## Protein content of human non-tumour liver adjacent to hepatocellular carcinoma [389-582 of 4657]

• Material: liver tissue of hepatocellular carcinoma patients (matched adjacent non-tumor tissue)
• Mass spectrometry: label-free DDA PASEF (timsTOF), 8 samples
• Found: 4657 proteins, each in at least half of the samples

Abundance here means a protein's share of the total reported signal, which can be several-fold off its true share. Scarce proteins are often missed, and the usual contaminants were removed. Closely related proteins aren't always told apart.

389. MCCC2 (Methylcrotonoyl-CoA carboxylase beta chain, mitochondrial) [0.045%]
390. ECHDC2 (Enoyl-CoA hydratase domain-containing protein 2, mitochondrial) [0.045%]
391. ERP44 (Endoplasmic reticulum resident protein 44) [0.045%]
392. SDHB (Succinate dehydrogenase [ubiquinone] iron-sulfur subunit, mitochondrial) [0.044%]
393. NDUFS1 (NADH-ubiquinone oxidoreductase 75 kDa subunit, mitochondrial) [0.044%]
394. AASS (Alpha-aminoadipic semialdehyde synthase, mitochondrial) [0.044%]
395. APOE (Apolipoprotein E) [0.044%]
396. HDLBP (Vigilin) [0.044%]
397. HSD17B6 (17-beta-hydroxysteroid dehydrogenase type 6) [0.043%]
398. AADAC (Arylacetamide deacetylase) [0.043%]
399. GALK1 (Galactokinase) [0.043%]
400. LTA4H (Leukotriene A-4 hydrolase) [0.043%]
401. DDAH1 (N(G),N(G)-dimethylarginine dimethylaminohydrolase 1) [0.043%]
402. CTNNA1 (Catenin alpha-1) [0.042%]
403. STOM (Stomatin) [0.042%]
404. SUCLG1 (Succinate--CoA ligase [ADP/GDP-forming] subunit alpha, mitochondrial) [0.042%]
405. RARS1 (Arginine--tRNA ligase, cytoplasmic) [0.042%]
406. CYP4F2 (Cytochrome P450 4F2) [0.042%]
407. EIF4A1 (Eukaryotic initiation factor 4A-I) [0.042%]
408. HINT1 (Adenosine 5'-monophosphoramidase HINT1) [0.042%]
409. ATP5PB (ATP synthase peripheral stalk subunit b, mitochondrial) [0.042%]
410. MTARC2 (Mitochondrial amidoxime reducing component 2) [0.042%]
411. RAN (GTP-binding nuclear protein Ran) [0.042%]
412. PPA1 (Inorganic pyrophosphatase) [0.041%]
413. GSTM1 (Glutathione S-transferase Mu 1) [0.041%]
414. GYS2 (Glycogen [starch] synthase, liver) [0.041%]
415. PCBD1 (Pterin-4-alpha-carbinolamine dehydratase) [0.041%]
416. NAMPT (Nicotinamide phosphoribosyltransferase) [0.041%]
417. RPS4X (Small ribosomal subunit protein eS4, X isoform) [0.041%]
418. NCL (Nucleolin) [0.041%]
419. PCYOX1 (Prenylcysteine oxidase 1) [0.041%]
420. OGDH (2-oxoglutarate dehydrogenase complex component E1) [0.04%]
421. PSME2 (Proteasome activator complex subunit 2) [0.04%]
422. S100A8 (Protein S100-A8) [0.04%]
423. CBSL (Cystathionine beta-synthase-like protein) [0.04%]
424. DLST (Dihydrolipoyllysine-residue succinyltransferase component of 2-oxoglutarate dehydrogenase complex, mitochondrial) [0.04%]
425. SEC23A (Protein transport protein Sec23A) [0.04%]
426. PSAT1 (Phosphoserine aminotransferase) [0.04%]
427. RPLP2 (Large ribosomal subunit protein P2) [0.039%]
428. EEF1D (Elongation factor 1-delta) [0.039%]
429. HSD17B2 (17-beta-hydroxysteroid dehydrogenase type 2) [0.039%]
430. PECR (Peroxisomal trans-2-enoyl-CoA reductase) [0.039%]
431. TUBB (Tubulin beta chain) [0.039%]
432. SQOR (Sulfide:quinone oxidoreductase, mitochondrial) [0.039%]
433. ACTR3 (Actin-related protein 3) [0.039%]
434. HSD17B11 (Estradiol 17-beta-dehydrogenase 11) [0.039%]
435. EPRS1 (Bifunctional glutamate/proline--tRNA ligase) [0.039%]
436. STAT1 (Signal transducer and activator of transcription 1-alpha/beta) [0.039%]
437. CP (Ceruloplasmin) [0.039%]
438. GPX1 (Glutathione peroxidase 1) [0.039%]
439. MYL6 (Myosin light polypeptide 6) [0.039%]
440. LMAN2 (Vesicular integral-membrane protein VIP36) [0.038%]
441. ANXA1 (Annexin A1) [0.038%]
442. DDOST (Dolichyl-diphosphooligosaccharide--protein glycosyltransferase 48 kDa subunit) [0.038%]
443. MYO1B (Unconventional myosin-Ib) [0.038%]
444. ACAT2 (Acetyl-CoA acetyltransferase, cytosolic) [0.038%]
445. TUFM (Elongation factor Tu, mitochondrial) [0.038%]
446. COMT (Catechol O-methyltransferase) [0.038%]
447. GSTP1 (Glutathione S-transferase P) [0.037%]
448. PON1 (Serum paraoxonase/arylesterase 1) [0.037%]
449. PPA2 (Inorganic pyrophosphatase 2, mitochondrial) [0.037%]
450. RPLP0 (Large ribosomal subunit protein uL10) [0.037%]
451. HIBCH (3-hydroxyisobutyryl-CoA hydrolase, mitochondrial) [0.037%]
452. AK4 (Adenylate kinase 4, mitochondrial) [0.037%]
453. YWHAB (14-3-3 protein beta/alpha) [0.037%]
454. PDIA5 (Protein disulfide-isomerase A5) [0.037%]
455. PSMA6 (Proteasome subunit alpha type-6) [0.037%]
456. TAGLN2 (Transgelin-2) [0.037%]
457. MT-CO2 (Cytochrome c oxidase subunit 2) [0.036%]
458. ABCD3 (ATP-binding cassette sub-family D member 3) [0.036%]
459. ATP2A2 (Sarcoplasmic/endoplasmic reticulum calcium ATPase 2) [0.036%]
460. CKAP4 (Cytoskeleton-associated protein 4) [0.036%]
461. HNRNPU (Heterogeneous nuclear ribonucleoprotein U) [0.036%]
462. COL6A1 (Collagen alpha-1(VI) chain) [0.036%]
463. CALD1 (Caldesmon) [0.036%]
464. CAND1 (Cullin-associated NEDD8-dissociated protein 1) [0.036%]
465. TYMP (Thymidine phosphorylase) [0.036%]
466. ATP5F1D (ATP synthase F(1) complex subunit delta, mitochondrial) [0.035%]
467. UGGT1 (UDP-glucose:glycoprotein glucosyltransferase 1) [0.035%]
468. TTN (Titin) [0.035%]
469. CCT3 (T-complex protein 1 subunit gamma) [0.035%]
470. SFXN1 (Sideroflexin-1) [0.035%]
471. PAICS (Bifunctional phosphoribosylaminoimidazole carboxylase/phosphoribosylaminoimidazole succinocarboxamide synthetase) [0.035%]
472. RPL6 (Large ribosomal subunit protein eL6) [0.035%]
473. CPT1A (Carnitine O-palmitoyltransferase 1, liver isoform) [0.034%]
474. XDH (Xanthine dehydrogenase/oxidase) [0.034%]
475. RPS3A (Small ribosomal subunit protein eS1) [0.034%]
476. TMEM205 (Transmembrane protein 205) [0.034%]
477. PSMA1 (Proteasome subunit alpha type-1) [0.034%]
478. HSPA4 (Heat shock 70 kDa protein 4) [0.034%]
479. FAHD1 (Oxaloacetate tautomerase FAHD1, mitochondrial) [0.034%]
480. EML4 (Echinoderm microtubule-associated protein-like 4) [0.034%]
481. CCT2 (T-complex protein 1 subunit beta) [0.034%]
482. COPG1 (Coatomer subunit gamma-1) [0.033%]
483. ACAD11 (Acyl-CoA dehydrogenase family member 11) [0.033%]
484. RBP4 (Retinol-binding protein 4) [0.033%]
485. NPM1 (Nucleophosmin) [0.033%]
486. RAB7A (Ras-related protein Rab-7a) [0.033%]
487. IARS2 (Isoleucine--tRNA ligase, mitochondrial) [0.033%]
488. SLC25A1 (Tricarboxylate transport protein, mitochondrial) [0.033%]
489. ITGB1 (Integrin beta-1) [0.033%]
490. RPL4 (Large ribosomal subunit protein uL4) [0.033%]
491. FAHD2A (Oxaloacetate tautomerase FAHD2A, mitochondrial) [0.033%]
492. RPL12 (Large ribosomal subunit protein uL11) [0.033%]
493. GNB1 (Guanine nucleotide-binding protein G(I)/G(S)/G(T) subunit beta-1) [0.032%]
494. CMPK1 (UMP-CMP kinase) [0.032%]
495. HNMT (Histamine N-methyltransferase) [0.032%]
496. ACTR2 (Actin-related protein 2) [0.032%]
497. GCDH (Glutaryl-CoA dehydrogenase, mitochondrial) [0.032%]
498. HNRNPA3 (Heterogeneous nuclear ribonucleoprotein A3) [0.032%]
499. SERPINC1 (Antithrombin-III) [0.032%]
500. RPS12 (Small ribosomal subunit protein eS12) [0.032%]
501. USO1 (General vesicular transport factor p115) [0.032%]
502. SLC25A5 (ADP/ATP translocase 2) [0.032%]
503. PLG (Plasminogen) [0.032%]
504. AARS1 (Alanine--tRNA ligase, cytoplasmic) [0.031%]
505. TPP2 (Tripeptidyl-peptidase 2) [0.031%]
506. AMDHD1 (Probable imidazolonepropionase) [0.031%]
507. DPYSL2 (Dihydropyrimidinase-related protein 2) [0.031%]
508. BCAP31 (B-cell receptor-associated protein 31) [0.031%]
509. CAPN1 (Calpain-1 catalytic subunit) [0.031%]
510. SLC4A1 (Band 3 anion transport protein) [0.031%]
511. PABPC1 (Polyadenylate-binding protein 1) [0.031%]
512. ANPEP (Aminopeptidase N) [0.031%]
513. NAPRT (Nicotinate phosphoribosyltransferase) [0.031%]
514. ERLIN2 (Erlin-2) [0.031%]
515. ST13 (Hsc70-interacting protein) [0.03%]
516. ARF4 (ADP-ribosylation factor 4) [0.03%]
517. PSMA5 (Proteasome subunit alpha type-5) [0.03%]
518. DHRS1 (Dehydrogenase/reductase SDR family member 1) [0.03%]
519. UGT1A1 (UDP-glucuronosyltransferase 1A1) [0.03%]
520. DHTKD1 (2-oxoadipate dehydrogenase complex component E1) [0.03%]
521. GLUL (Glutamine synthetase) [0.03%]
522. COPB2 (Coatomer subunit beta') [0.03%]
523. RPL18 (Large ribosomal subunit protein eL18) [0.03%]
524. GDA (Guanine deaminase) [0.03%]
525. NAPA (Alpha-soluble NSF attachment protein) [0.03%]
526. HLA-A (HLA class I histocompatibility antigen, A alpha chain) [0.03%]
527. PHYH (Phytanoyl-CoA dioxygenase, peroxisomal) [0.03%]
528. KPNB1 (Importin subunit beta-1) [0.03%]
529. ISOC2 (Isochorismatase domain-containing protein 2) [0.03%]
530. TNXB (Tenascin-X) [0.03%]
531. LONP1 (Lon protease homolog, mitochondrial) [0.03%]
532. TMT1B (Thiol S-methyltransferase TMT1B) [0.03%]
533. PDCD6IP (Programmed cell death 6-interacting protein) [0.029%]
534. CD81 (CD81 antigen) [0.029%]
535. EIF5A (Eukaryotic translation initiation factor 5A-1) [0.029%]
536. VDAC2 (Non-selective voltage-gated ion channel VDAC2) [0.029%]
537. PGRMC2 (Membrane-associated progesterone receptor component 2) [0.029%]
538. ASGR1 (Asialoglycoprotein receptor 1) [0.029%]
539. SLC2A2 (Solute carrier family 2, facilitated glucose transporter member 2) [0.029%]
540. RAB14 (Ras-related protein Rab-14) [0.029%]
541. PNP (Purine nucleoside phosphorylase) [0.029%]
542. HNRNPL (Heterogeneous nuclear ribonucleoprotein L) [0.029%]
543. RAB1A (Ras-related protein Rab-1A) [0.029%]
544. TRAP1 (Heat shock protein 75 kDa, mitochondrial) [0.029%]
545. GLRX (Glutaredoxin-1) [0.028%]
546. MT1G (Metallothionein-1G) [0.028%]
547. COPB1 (Coatomer subunit beta) [0.028%]
548. HNRNPA1 (Heterogeneous nuclear ribonucleoprotein A1) [0.028%]
549. GAMT (Guanidinoacetate N-methyltransferase) [0.028%]
550. CSRP1 (Cysteine and glycine-rich protein 1) [0.028%]
551. SEC31A (Protein transport protein Sec31A) [0.028%]
552. PPP2R1A (Serine/threonine-protein phosphatase 2A 65 kDa regulatory subunit A alpha isoform) [0.028%]
553. CYP27A1 (Sterol 26-hydroxylase, mitochondrial) [0.028%]
554. ECHDC3 (Enoyl-CoA hydratase domain-containing protein 3, mitochondrial) [0.028%]
555. CCT7 (T-complex protein 1 subunit eta) [0.028%]
556. RPS9 (Small ribosomal subunit protein uS4) [0.028%]
557. AP1B1 (AP-1 complex subunit beta-1) [0.028%]
558. CLIC1 (Chloride intracellular channel protein 1) [0.028%]
559. MYH10 (Myosin-10) [0.028%]
560. LASP1 (LIM and SH3 domain protein 1) [0.028%]
561. PA2G4 (Proliferation-associated protein 2G4) [0.028%]
562. ADK (Adenosine kinase) [0.028%]
563. ATP5MG (ATP synthase F(0) complex subunit g, mitochondrial) [0.028%]
564. CAPZB (F-actin-capping protein subunit beta) [0.027%]
565. ARPC2 (Actin-related protein 2/3 complex subunit 2) [0.027%]
566. ASPDH (Aspartate dehydrogenase domain-containing protein) [0.027%]
567. ACSS3 (Acyl-CoA synthetase short-chain family member 3, mitochondrial) [0.027%]
568. VTN (Vitronectin) [0.027%]
569. TCP1 (T-complex protein 1 subunit alpha) [0.027%]
570. DDB1 (DNA damage-binding protein 1) [0.027%]
571. RPS5 (Small ribosomal subunit protein uS7) [0.027%]
572. RPS2 (Small ribosomal subunit protein uS5) [0.027%]
573. RNPEP (Aminopeptidase B) [0.027%]
574. GLO1 (Lactoylglutathione lyase) [0.027%]
575. ALDOC (Fructose-bisphosphate aldolase C) [0.027%]
576. CFB (Complement factor B) [0.027%]
577. AP2A2 (AP-2 complex subunit alpha-2) [0.027%]
578. TECR (Very-long-chain enoyl-CoA reductase) [0.027%]
579. DHX9 (ATP-dependent RNA helicase A) [0.027%]
580. PSMA7 (Proteasome subunit alpha type-7) [0.027%]
581. SAR1B (Small COPII coat GTPase SAR1B) [0.027%]
582. AMACR (Alpha-methylacyl-CoA racemase) [0.027%]